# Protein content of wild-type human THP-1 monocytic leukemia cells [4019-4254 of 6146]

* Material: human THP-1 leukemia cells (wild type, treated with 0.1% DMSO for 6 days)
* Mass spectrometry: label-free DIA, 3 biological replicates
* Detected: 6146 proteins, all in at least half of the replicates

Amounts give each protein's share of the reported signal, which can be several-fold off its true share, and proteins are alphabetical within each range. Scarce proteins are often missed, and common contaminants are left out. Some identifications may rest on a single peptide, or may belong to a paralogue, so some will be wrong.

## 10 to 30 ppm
gene	accession	name
ABHD11	Q8NFV4	sn-1-specific diacylglycerol lipase ABHD11
ACOT4	Q8N9L9	Peroxisomal succinyl-coenzyme A thioesterase
ADGRE2	Q9UHX3	Adhesion G protein-coupled receptor E2
ADORA2B	P29275	Adenosine receptor A2b
AEBP1	Q8IUX7	Adipocyte enhancer-binding protein 1
AHCYL2	Q96HN2	Adenosylhomocysteinase 3
AKAP9	Q99996	A-kinase anchor protein 9
ANAPC4	Q9UJX5	Anaphase-promoting complex subunit 4
ARHGAP25	P42331	Rho GTPase-activating protein 25
ARK2N	Q96B23	Protein ARK2N
ARL11	Q969Q4	ADP-ribosylation factor-like protein 11
ARL2BP	Q9Y2Y0	ADP-ribosylation factor-like protein 2-binding protein
ARMC10	Q8N2F6	Armadillo repeat-containing protein 10
ARMH3	Q5T2E6	Armadillo-like helical domain-containing protein 3
ARNT	P27540	Aryl hydrocarbon receptor nuclear translocator
ASL	P04424	Argininosuccinate lyase
ATF1	P18846	Cyclic AMP-dependent transcription factor ATF-1
ATP2B1	P20020	Plasma membrane calcium-transporting ATPase 1
ATP6V0A2	Q9Y487	V-type proton ATPase 116 kDa subunit a 2
ATP8B4	Q8TF62	Probable phospholipid-transporting ATPase IM
AURKAIP1	Q9NWT8	Small ribosomal subunit protein mS38
BABAM2	Q9NXR7	BRISC and BRCA1-A complex member 2
BANP	Q8N9N5	Protein BANP
BLOC1S5	Q8TDH9	Biogenesis of lysosome-related organelles complex 1 subunit 5
BMP2K	Q9NSY1	BMP-2-inducible protein kinase
C11orf68	Q9H3H3	UPF0696 protein C11orf68
C11orf98	E9PRG8	Uncharacterized protein C11orf98
C1orf174	Q8IYL3	UPF0688 protein C1orf174
C5orf22	Q49AR2	UPF0489 protein C5orf22
CBLL1	Q75N03	E3 ubiquitin-protein ligase Hakai
CCDC9	Q9Y3X0	Coiled-coil domain-containing protein 9
CCNK	O75909	Cyclin-K
CDC45	O75419	Cell division control protein 45 homolog
CDCA5	Q96FF9	Sororin
CDK13	Q14004	Cyclin-dependent kinase 13
CDK5RAP1	Q96SZ6	Mitochondrial tRNA methylthiotransferase CDK5RAP1
CENPA	P49450	Histone H3-like centromeric protein A
CHD8	Q9HCK8	Chromodomain-helicase-DNA-binding protein 8
CHPF2	Q9P2E5	Chondroitin sulfate glucuronyltransferase
CIC	Q96RK0	Protein capicua homolog
CNOT9	Q92600	CCR4-NOT transcription complex subunit 9
CNTN3	Q9P232	Contactin-3
COG1	Q8WTW3	Conserved oligomeric Golgi complex subunit 1
CRTC3	Q6UUV7	CREB-regulated transcription coactivator 3
CTSL	P07711	Procathepsin L
CTU1	Q7Z7A3	Cytoplasmic tRNA 2-thiolation protein 1
CUEDC2	Q9H467	CUE domain-containing protein 2
CXCL6	P80162	C-X-C motif chemokine 6
CXXC1	Q9P0U4	CXXC-type zinc finger protein 1
CYTH4	Q9UIA0	Cytohesin-4
DAP3	P51398	Small ribosomal subunit protein mS29
DAXX	Q9UER7	Death domain-associated protein 6
DCTN6	O00399	Dynactin subunit 6
DES	P17661	Desmin
DIAPH2	O60879	Protein diaphanous homolog 2
DLGAP5	Q15398	Disks large-associated protein 5
DNAJB14	Q8TBM8	DnaJ homolog subfamily B member 14
DOK2	O60496	Docking protein 2
DYDC1	Q8WWB3	DPY30 domain-containing protein 1
EFR3A	Q14156	Protein EFR3 homolog A
EIF3M	Q7L2H7	Eukaryotic translation initiation factor 3 subunit M
ELP6	Q0PNE2	Elongator complex protein 6
ENAH	Q8N8S7	Protein enabled homolog
EP400	Q96L91	E1A-binding protein p400
EPN1	Q9Y6I3	Epsin-1
ESCO2	Q56NI9	N-acetyltransferase ESCO2
ETNK1	Q9HBU6	Ethanolamine kinase 1
FAM120B	Q96EK7	Constitutive coactivator of peroxisome proliferator-activated receptor gamma
FAM136A	Q96C01	Protein FAM136A
FAM91A1	Q658Y4	Protein FAM91A1
FES	P07332	Tyrosine-protein kinase Fes/Fps
FGD1	P98174	FYVE, RhoGEF and PH domain-containing protein 1
FGF20	Q9NP95	Fibroblast growth factor 20
FNTA	P49354	Protein farnesyltransferase/geranylgeranyltransferase type-1 subunit alpha
FUCA2	Q9BTY2	Plasma alpha-L-fucosidase
FYB1	O15117	FYN-binding protein 1
GALNT6	Q8NCL4	Polypeptide N-acetylgalactosaminyltransferase 6
GCC2	Q8IWJ2	GRIP and coiled-coil domain-containing protein 2
GDI1	P31150	Rab GDP dissociation inhibitor alpha
GET4	Q7L5D6	Golgi to ER traffic protein 4 homolog
GOLM2	Q6P4E1	Protein GOLM2
GSPT2	Q8IYD1	Eukaryotic peptide chain release factor GTP-binding subunit ERF3B
GSTM2	P28161	Glutathione S-transferase Mu 2
HAUS8	Q9BT25	HAUS augmin-like complex subunit 8
HDDC3	Q8N4P3	Guanosine-3',5'-bis(diphosphate) 3'-pyrophosphohydrolase MESH1
HIBADH	P31937	3-hydroxyisobutyrate dehydrogenase, mitochondrial
HLA-E	P13747	HLA class I histocompatibility antigen, alpha chain E
HMG20A	Q9NP66	High mobility group protein 20A
HNRNPA1L2	Q32P51	Heterogeneous nuclear ribonucleoprotein A1-like 2
HSP90AA4P	Q58FG1	Putative heat shock protein HSP 90-alpha A4
IKBKB	O14920	Inhibitor of nuclear factor kappa-B kinase subunit beta
IL1RN	P18510	Interleukin-1 receptor antagonist protein
INPP1	P49441	Inositol polyphosphate 1-phosphatase
INTS7	Q9NVH2	Integrator complex subunit 7
IQGAP3	Q86VI3	Ras GTPase-activating-like protein IQGAP3
IRAK1	P51617	Interleukin-1 receptor-associated kinase 1
IRAK3	Q9Y616	Interleukin-1 receptor-associated kinase 3
ISCU	Q9H1K1	Iron-sulfur cluster assembly enzyme ISCU
KIAA2012	Q0VF49	Uncharacterized protein KIAA2012
KIF13B	Q9NQT8	Kinesin-like protein KIF13B
KLC4	Q9NSK0	Kinesin light chain 4
KMT2D	O14686	Histone-lysine N-methyltransferase 2D
KPNA6	O60684	Importin subunit alpha-7
L2HGDH	Q9H9P8	L-2-hydroxyglutarate dehydrogenase, mitochondrial
LCMT1	Q9UIC8	Leucine carboxyl methyltransferase 1
LILRB2	Q8N423	Leukocyte immunoglobulin-like receptor subfamily B member 2
LMAN2L	Q9H0V9	VIP36-like protein
LTBP2	Q14767	Latent-transforming growth factor beta-binding protein 2
LYSMD2	Q8IV50	LysM and putative peptidoglycan-binding domain-containing protein 2
MACF1	MACF1	
MAP2K3	P46734	Dual specificity mitogen-activated protein kinase kinase 3
MBD2	Q9UBB5	Methyl-CpG-binding domain protein 2
MBLAC2	Q68D91	Acyl-coenzyme A thioesterase MBLAC2
MED11	Q9P086	Mediator of RNA polymerase II transcription subunit 11
MED23	Q9ULK4	Mediator of RNA polymerase II transcription subunit 23
MED6	O75586	Mediator of RNA polymerase II transcription subunit 6
METTL27	Q8N6F8	Methyltransferase-like protein 27
MIDEAS	Q6PJG2	Mitotic deacetylase-associated SANT domain protein
MIER1	Q8N108	Mesoderm induction early response protein 1
MIOS	Q9NXC5	GATOR2 complex protein MIOS
MLF2	Q15773	Myeloid leukemia factor 2
MLST8	Q9BVC4	Target of rapamycin complex subunit LST8
MORC3	Q14149	MORC family CW-type zinc finger protein 3
MRPL23	Q16540	Large ribosomal subunit protein uL23m
MRPL30	Q8TCC3	Large ribosomal subunit protein uL30m
MRPL41	Q8IXM3	Large ribosomal subunit protein mL41
MTIF3	Q9H2K0	Translation initiation factor IF-3, mitochondrial
MTRF1L	Q9UGC7	Peptide chain release factor 1-like, mitochondrial
MTX3	Q5HYI7	Metaxin-3
NAA16	Q6N069	N-alpha-acetyltransferase 16, NatA auxiliary subunit
NAGK	Q9UJ70	N-acetyl-D-glucosamine kinase
NF1	P21359	Neurofibromin
NIBAN2	Q96TA1	Protein Niban 2
NME3	Q13232	Nucleoside diphosphate kinase 3
NME4	O00746	Nucleoside diphosphate kinase, mitochondrial
NUBP1	P53384	Cytosolic Fe-S cluster assembly factor NUBP1
OR6B2	Q6IFH4	Olfactory receptor 6B2
OSBPL9	Q96SU4	Oxysterol-binding protein-related protein 9
OXNAD1	Q96HP4	Oxidoreductase NAD-binding domain-containing protein 1
PARP10	Q53GL7	Protein mono-ADP-ribosyltransferase PARP10
PARP14	Q460N5	Protein mono-ADP-ribosyltransferase PARP14
PATZ1	Q9HBE1	POZ-, AT hook-, and zinc finger-containing protein 1
PCDH1	Q08174	Protocadherin-1
PDCL	Q13371	Phosducin-like protein
PDP1	Q9P0J1	[Pyruvate dehydrogenase [acetyl-transferring]]-phosphatase 1, mitochondrial
PHACTR3	Q96KR7	Phosphatase and actin regulator 3
PI4KB	Q9UBF8	Phosphatidylinositol 4-kinase beta
PIAS1	O75925	E3 SUMO-protein ligase PIAS1
PIH1D1	Q9NWS0	PIH1 domain-containing protein 1
PJA2	O43164	E3 ubiquitin-protein ligase Praja-2
PLCB2	Q00722	1-phosphatidylinositol 4,5-bisphosphate phosphodiesterase beta-2
PLEKHA2	Q9HB19	Pleckstrin homology domain-containing family A member 2
PLEKHF2	Q9H8W4	Pleckstrin homology domain-containing family F member 2
PMS2	P54278	Mismatch repair endonuclease PMS2
PPOX	P50336	Protoporphyrinogen oxidase
PPP1R18	Q6NYC8	Phostensin
PPP1R3G	B7ZBB8	Protein phosphatase 1 regulatory subunit 3G
PREX1	Q8TCU6	Phosphatidylinositol 3,4,5-trisphosphate-dependent Rac exchanger 1 protein
PRMT7	Q9NVM4	Protein arginine N-methyltransferase 7
PRSS12	P56730	Neurotrypsin
PSMD5	Q16401	26S proteasome non-ATPase regulatory subunit 5
PTCD2	Q8WV60	Pentatricopeptide repeat-containing protein 2, mitochondrial
PTGFRN	Q9P2B2	Prostaglandin F2 receptor negative regulator
RABEP1	Q15276	Rab GTPase-binding effector protein 1
RABGAP1L	RABGAP1L	
RAD17	O75943	Cell cycle checkpoint protein RAD17
RAD54L2	Q9Y4B4	Helicase ARIP4
RALGAPA2	Q2PPJ7	Ral GTPase-activating protein subunit alpha-2
RAPGEF1	Q13905	Rap guanine nucleotide exchange factor 1
RBM5	P52756	RNA-binding protein 5
RBM7	Q9Y580	RNA-binding protein 7
RELCH	Q9P260	RAB11-binding protein RELCH
RFK	Q969G6	Riboflavin kinase
RFX5	P48382	DNA-binding protein RFX5
RHBG	Q9H310	Ammonium transporter Rh type B
RICTOR	Q6R327	Rapamycin-insensitive companion of mTOR
RMND5A	Q9H871	E3 ubiquitin-protein transferase RMND5A
RNF126	Q9BV68	E3 ubiquitin-protein ligase RNF126
RPE65	Q16518	Retinoid isomerohydrolase
RPP25	Q9BUL9	Ribonuclease P protein subunit p25
RRP7A	Q9Y3A4	Ribosomal RNA-processing protein 7 homolog A
SCART1	Q4G0T1	Scavenger receptor cysteine-rich domain-containing protein SCART1
SCRN3	Q0VDG4	Secernin-3
SDC2	P34741	Syndecan-2
SH3TC1	Q8TE82	SH3 domain and tetratricopeptide repeat-containing protein 1
SIRT2	Q8IXJ6	NAD-dependent protein deacetylase sirtuin-2
SIRT5	Q9NXA8	NAD-dependent protein deacylase sirtuin-5, mitochondrial
SLC19A1	P41440	Reduced folate transporter
SLC35F6	Q8N357	Solute carrier family 35 member F6
SLC6A16	Q9GZN6	Orphan sodium- and chloride-dependent neurotransmitter transporter NTT5
SLFN13	Q68D06	Schlafen family member 13
SMAD5	Q99717	Mothers against decapentaplegic homolog 5
SMIM1	B2RUZ4	Small integral membrane protein 1
SMYD5	Q6GMV2	Protein-lysine N-trimethyltransferase SMYD5
SNX17	Q15036	Sorting nexin-17
SORL1	Q92673	Sortilin-related receptor
SOX11	P35716	Transcription factor SOX-11
SPG21	Q9NZD8	Maspardin
SRFBP1	Q8NEF9	Serum response factor-binding protein 1
SRGAP2	O75044	SLIT-ROBO Rho GTPase-activating protein 2
STRIP1	Q5VSL9	Striatin-interacting protein 1
STRN4	Q9NRL3	Striatin-4
SUPT7L	O94864	STAGA complex 65 subunit gamma
TBC1D22A	Q8WUA7	TBC1 domain family member 22A
TBC1D24	Q9ULP9	TBC1 domain family member 24
TBC1D9	Q6ZT07	TBC1 domain family member 9
TBCEL	Q5QJ74	Tubulin-specific chaperone cofactor E-like protein
TEFM	Q96QE5	Transcription elongation factor, mitochondrial
TEX14	Q8IWB6	Inactive serine/threonine-protein kinase TEX14
TGOLN2	O43493	Trans-Golgi network integral membrane protein 2
TLE3	Q04726	Transducin-like enhancer protein 3
TM9SF1	O15321	Transmembrane 9 superfamily member 1
TMEM71	Q6P5X7	Transmembrane protein 71
TRIM55	Q9BYV6	Tripartite motif-containing protein 55
TRNAU1AP	Q9NX07	tRNA selenocysteine 1-associated protein 1
TWF1	Q12792	Twinfilin-1
TXNL4A	P83876	Thioredoxin-like protein 4A
UBAC2	Q8NBM4	Ubiquitin-associated domain-containing protein 2
UBE4B	O95155	Ubiquitin conjugation factor E4 B
USP47	Q96K76	Ubiquitin carboxyl-terminal hydrolase 47
UTP25	Q68CQ4	U3 small nucleolar RNA-associated protein 25 homolog
UVRAG	Q9P2Y5	UV radiation resistance-associated gene protein
VPS16	Q9H269	Vacuolar protein sorting-associated protein 16 homolog
VPS51	Q9UID3	Vacuolar protein sorting-associated protein 51 homolog
WARS2	Q9UGM6	Tryptophan--tRNA ligase, mitochondrial
WDR62	O43379	WD repeat-containing protein 62
XPNPEP3	Q9NQH7	Xaa-Pro aminopeptidase 3
XPO6	Q96QU8	Exportin-6
XYLB	O75191	Xylulose kinase
ZBTB11	O95625	Zinc finger and BTB domain-containing protein 11
ZCRB1	Q8TBF4	Zinc finger CCHC-type and RNA-binding motif-containing protein 1
ZFP2	Q6ZN57	Zinc finger protein ZFP2
ZNF521	Q96K83	Zinc finger protein 521
ZNF668	Q96K58	Zinc finger protein 668
ZNF737	O75373	Zinc finger protein 737
ZNF888	P0CJ79	Zinc finger protein 888